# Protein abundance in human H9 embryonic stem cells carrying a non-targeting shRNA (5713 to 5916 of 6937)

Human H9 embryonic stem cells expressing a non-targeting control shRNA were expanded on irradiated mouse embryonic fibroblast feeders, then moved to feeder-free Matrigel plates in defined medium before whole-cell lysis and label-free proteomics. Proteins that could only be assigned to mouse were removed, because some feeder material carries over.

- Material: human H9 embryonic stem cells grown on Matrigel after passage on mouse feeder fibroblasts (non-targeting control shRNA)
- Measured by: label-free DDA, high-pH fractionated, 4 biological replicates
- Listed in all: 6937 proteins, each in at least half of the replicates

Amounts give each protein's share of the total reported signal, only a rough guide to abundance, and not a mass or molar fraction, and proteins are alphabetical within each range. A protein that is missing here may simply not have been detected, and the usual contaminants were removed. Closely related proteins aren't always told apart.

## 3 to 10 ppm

| gene | protein |
| --- | --- |
| ABCD4 | Lysosomal cobalamin transporter ABCD4 |
| ABHD14B | Putative protein-lysine deacylase ABHD14B |
| ADGRV1 | Adhesion G-protein coupled receptor V1 |
| Akap10 | A-kinase anchor protein 10, mitochondrial |
| AKT1S1 | Proline-rich AKT1 substrate 1 |
| ALAD | Delta-aminolevulinic acid dehydratase |
| AP4M1 | AP-4 complex subunit mu-1 |
| APBB1 | Amyloid beta precursor protein binding family B member 1 |
| ARFGEF3 | Brefeldin A-inhibited guanine nucleotide-exchange protein 3 |
| ARID4B | AT-rich interactive domain-containing protein 4B |
| ATAT1 | Alpha-tubulin N-acetyltransferase 1 |
| ATG101 | Autophagy-related protein 101 |
| ATP1A2 | Sodium/potassium-transporting ATPase subunit alpha-2 |
| AXL | Tyrosine-protein kinase receptor UFO |
| B3GALT5 | Beta-1,3-galactosyltransferase 5 |
| BAD | Bcl2-associated agonist of cell death |
| BAZ2B | Bromodomain adjacent to zinc finger domain protein 2B |
| BBS4 | BBSome complex member BBS4 |
| BCL9L | B-cell CLL/lymphoma 9-like protein |
| BIRC2 | Baculoviral IAP repeat-containing protein 2 |
| BOK | Bcl-2-related ovarian killer protein |
| BRAF | Serine/threonine-protein kinase B-raf |
| BTBD2 | BTB/POZ domain-containing protein 2 |
| C1orf50 | Uncharacterized protein C1orf50 |
| CAMKK2 | Calcium/calmodulin-dependent protein kinase kinase 2 |
| CARD19 | Caspase recruitment domain-containing protein 19 |
| CASP9 | Caspase-9 |
| CCDC186 | Coiled-coil domain-containing protein 186 |
| CCNL1 | Cyclin-L1 |
| CDK6 | Cyclin-dependent kinase 6 |
| CDK8/CDK19 | Cyclin-dependent kinase 8 |
| CDKN2AIPNL | CDKN2AIP N-terminal-like protein |
| CELSR2 | Cadherin EGF LAG seven-pass G-type receptor 2 |
| CENATAC | Centrosomal AT-AC splicing factor |
| CEP350 | Centrosome-associated protein 350 |
| CEP41 | Centrosomal protein of 41 kDa |
| CHPF2 | Chondroitin sulfate glucuronyltransferase |
| Clasrp | CLK4-associating serine/arginine rich protein |
| Clcn3 | H(+)/Cl(-) exchange transporter 3 |
| Clcn5 | H(+)/Cl(-) exchange transporter 5 |
| CLK4 | Dual specificity protein kinase CLK4 |
| CLYBL | Citramalyl-CoA lyase, mitochondrial |
| CMBL | Carboxymethylenebutenolidase homolog |
| CMC1 | COX assembly mitochondrial protein homolog |
| CPNE2 | Copine-2 |
| CPNE8 | Copine-8 |
| D2HGDH | D-2-hydroxyglutarate dehydrogenase, mitochondrial |
| DENND10/DENND10P1 | DENN domain-containing protein 10 |
| DNAJB9 | DnaJ homolog subfamily B member 9 |
| DNAJC25 | DnaJ homolog subfamily C member 25 |
| DOCK5 | Dedicator of cytokinesis protein 5 |
| DOT1L | Histone-lysine N-methyltransferase, H3 lysine-79 specific |
| DVL3 | Segment polarity protein dishevelled homolog DVL-3 |
| DYRK1A | Dual specificity tyrosine-phosphorylation-regulated kinase 1A |
| EHD2 | EH domain-containing protein 2 |
| EHHADH | Peroxisomal bifunctional enzyme |
| EIF4EBP2 | Eukaryotic translation initiation factor 4E-binding protein 2 |
| EPC2 | Enhancer of polycomb homolog 2 |
| Ephb2 | Ephrin type-B receptor 2 |
| EXO1 | Exonuclease 1 |
| EXOC6 | Exocyst complex component 6 |
| EXOG | Nuclease EXOG, mitochondrial |
| FAAH | Fatty-acid amide hydrolase 1 |
| FAM171A2 | Protein FAM171A2 |
| FAM234B | Protein FAM234B |
| FAM83G | Protein FAM83G |
| FAM83H | Protein FAM83H |
| FANCB | Fanconi anemia group B protein |
| FBRSL1 | Fibrosin-1-like protein |
| FIG4 | Polyphosphoinositide phosphatase |
| FOXJ3 | Forkhead box protein J3 |
| GAL3ST3 | Galactose-3-O-sulfotransferase 3 |
| GBX2 | Homeobox protein GBX-2 |
| GPBP1L1 | Vasculin-like protein 1 |
| GPC3 | Glypican-3 |
| GPX7 | Glutathione peroxidase 7 |
| GRIP1 | Glutamate receptor-interacting protein 1 |
| GSTM2 | Glutathione S-transferase Mu 2 |
| HASPIN | Serine/threonine-protein kinase haspin |
| HELB | DNA helicase B |
| HUS1 | Checkpoint protein HUS1 |
| IFNGR1 | Interferon gamma receptor 1 |
| INA | Alpha-internexin |
| INTS3 | Integrator complex subunit 3 |
| IP6K1 | Inositol hexakisphosphate kinase 1 |
| IPMK | Inositol polyphosphate multikinase |
| KCTD3 | BTB/POZ domain-containing protein KCTD3 |
| KCTD5 | BTB/POZ domain-containing protein KCTD5 |
| KDM4B | Lysine-specific demethylase 4B |
| Khdrbs2 | KH domain-containing, RNA-binding, signal transduction-associated protein 2 |
| KIAA0930 | Uncharacterized protein KIAA0930 |
| KIF1B | Kinesin-like protein KIF1B |
| LIN54 | Protein lin-54 homolog |
| LRIG2 | Leucine-rich repeats and immunoglobulin-like domains protein 2 |
| MACROH2A1 | Core histone macro-H2A.1 |
| MAFF | Transcription factor MafF |
| MAOA | Amine oxidase [flavin-containing] A |
| MAP4K2 | Mitogen-activated protein kinase kinase kinase kinase 2 |
| MARK1 | Serine/threonine-protein kinase MARK1 |
| MCM9 | DNA helicase MCM9 |
| Mef2d | Myocyte-specific enhancer factor 2D |
| MIEF1 | Mitochondrial dynamics protein MIEF1 |
| MMP2 | 72 kDa type IV collagenase |
| MPV17 | Mitochondrial inner membrane protein Mpv17 |
| MRTFA | Myocardin-related transcription factor A |
| MRTFB | Myocardin-related transcription factor B |
| MTFMT | Methionyl-tRNA formyltransferase, mitochondrial |
| MTHFS | 5-formyltetrahydrofolate cyclo-ligase |
| MTMR10 | Myotubularin-related protein 10 |
| MUL1 | Mitochondrial ubiquitin ligase activator of NFKB 1 |
| Ncs1 | Neuronal calcium sensor 1 |
| NDUFAF5 | Arginine-hydroxylase NDUFAF5, mitochondrial |
| NHLRC3 | NHL repeat-containing protein 3 |
| Nr2c2 | Nuclear receptor subfamily 2 group C member 2 |
| NSL1 | Kinetochore-associated protein NSL1 homolog |
| NT5C3B | 7-methylguanosine phosphate-specific 5'-nucleotidase |
| NUDT12 | NAD-capped RNA hydrolase NUDT12 |
| NUFIP1 | FMR1-interacting protein NUFIP1 |
| OPA3 | Optic atrophy 3 protein |
| OTULIN | Ubiquitin thioesterase otulin |
| OXNAD1 | Oxidoreductase NAD-binding domain-containing protein 1 |
| Paip2 | Polyadenylate-binding protein-interacting protein 2 |
| PAN3 | PAN2-PAN3 deadenylation complex subunit PAN3 |
| PARP14 | Protein mono-ADP-ribosyltransferase PARP14 |
| PCDHB2 | Protocadherin beta-2 |
| PCDHB5 | Protocadherin beta-5 |
| PCNT | Pericentrin |
| PEX12 | Peroxisome assembly protein 12 |
| PIK3R2 | Phosphatidylinositol 3-kinase regulatory subunit beta |
| PLCH1 | 1-phosphatidylinositol 4,5-bisphosphate phosphodiesterase eta-1 |
| PLEKHG2 | Pleckstrin homology domain-containing family G member 2 |
| PLEKHG4B | Pleckstrin homology domain-containing family G member 4B |
| PLEKHM2 | Pleckstrin homology domain-containing family M member 2 |
| PLSCR3 | Phospholipid scramblase 3 |
| PLXND1 | Plexin-D1 |
| PODXL2 | Podocalyxin-like protein 2 |
| POLR2M | DNA-directed RNA polymerase II subunit GRINL1A |
| POT1 | Protection of telomeres protein 1 |
| PPP1R13B | Apoptosis-stimulating of p53 protein 1 |
| Prelid1 | PRELI domain-containing protein 1, mitochondrial |
| PROSER1 | Proline and serine-rich protein 1 |
| PUS7L | Pseudouridylate synthase PUS7L |
| RAB11FIP4 | Rab11 family-interacting protein 4 |
| RAB20 | Ras-related protein Rab-20 |
| RAB24 | Ras-related protein Rab-24 |
| RAB28 | Ras-related protein Rab-28 |
| RAD51AP1 | RAD51-associated protein 1 |
| RFLNB | Refilin-B |
| RFX5 | DNA-binding protein RFX5 |
| RFXAP | Regulatory factor X-associated protein |
| RHBDD1 | Rhomboid-related protein 4 |
| RMI2 | RecQ-mediated genome instability protein 2 |
| RNF113A | E3 ubiquitin-protein ligase RNF113A |
| RNF121 | E3 ubiquitin ligase RNF121 |
| RNF170 | E3 ubiquitin-protein ligase RNF170 |
| RPP14 | Ribonuclease P protein subunit p14 |
| RPS6KA3 | Ribosomal protein S6 kinase alpha-3 |
| RUFY3 | Protein RUFY3 |
| RXRA | Retinoic acid receptor RXR-alpha |
| S100A8 | Protein S100-A8 |
| SELENOK | Selenoprotein K |
| SIGIRR | Single Ig IL-1-related receptor |
| SLC25A46 | Mitochondrial outer membrane protein SLC25A46 |
| SLC38A7 | Sodium-coupled neutral amino acid transporter 7 |
| SLC52A3 | Solute carrier family 52, riboflavin transporter, member 3 |
| SLC5A3 | Sodium/myo-inositol cotransporter |
| SMTN | Smoothelin |
| SNX11 | Sorting nexin-11 |
| SNX14 | Sorting nexin-14 |
| SNX7 | Sorting nexin-7 |
| STK38 | Serine/threonine-protein kinase 38 |
| SUMF1 | Formylglycine-generating enzyme |
| TEAD3 | Transcriptional enhancer factor TEF-5 |
| TGIF2 | Homeobox protein TGIF2 |
| THEM6 | Protein THEM6 |
| TMED8 | Protein TMED8 |
| TMEM129 | E3 ubiquitin-protein ligase TM129 |
| TMEM179B | Transmembrane protein 179B |
| TMEM231 | Transmembrane protein 231 |
| TMEM63A | Mechanosensitive cation channel TMEM63A |
| TOR3A | Torsin-3A |
| TRAF6 | TNF receptor-associated factor 6 |
| TRIM3 | Tripartite motif-containing protein 3 |
| TRIM5 | Tripartite motif-containing protein 5 |
| TRPM7 | Transient receptor potential cation channel subfamily M member 7 |
| TTLL4 | Tubulin monoglutamylase TTLL4 |
| UBN1 | Ubinuclein-1 |
| UPF3A | Regulator of nonsense transcripts 3A |
| UPRT | Uracil phosphoribosyltransferase homolog |
| USE1 | Vesicle transport protein USE1 |
| USP4 | Ubiquitin carboxyl-terminal hydrolase 4 |
| UXT | Protein UXT |
| VPS13C | Intermembrane lipid transfer protein VPS13C |
| VPS36 | Vacuolar protein-sorting-associated protein 36 |
| WDR20 | WD repeat-containing protein 20 |
| WDR37 | WD repeat-containing protein 37 |
| ZFYVE21 | Zinc finger FYVE domain-containing protein 21 |
| ZNF480 | Zinc finger protein 480 |
| ZNF496 | Zinc finger protein 496 |
| ZNF581 | Zinc finger protein 581 |
| ZNF639 | Zinc finger protein 639 |
| ZNF768 | Zinc finger protein 768 |
| ZNF775 | Zinc finger protein 775 |
| ZZEF1 | Zinc finger ZZ-type and EF-hand domain-containing protein 1 |